**Caenorhabditis elegans C33A12.4 – TFIP11**

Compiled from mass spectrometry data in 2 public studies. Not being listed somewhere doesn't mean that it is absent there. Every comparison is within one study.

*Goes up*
UV-B (60 mJ/cm2, 6 h) vs mock treatment [whole L1 larvae of Caenorhabditis elegans (wild type N2)]: 2.6-fold (n=5)
UV-B (60 mJ/cm2, 6 h) vs mock treatment [whole L1 larvae of Caenorhabditis elegans lin-52(n771) mutants]: 2.9-fold (n=5)
adult day 12 vs adult day 2, both control RNAi [whole adult Caenorhabditis elegans worms fed E. coli HT115]: 1.7-fold (n=5)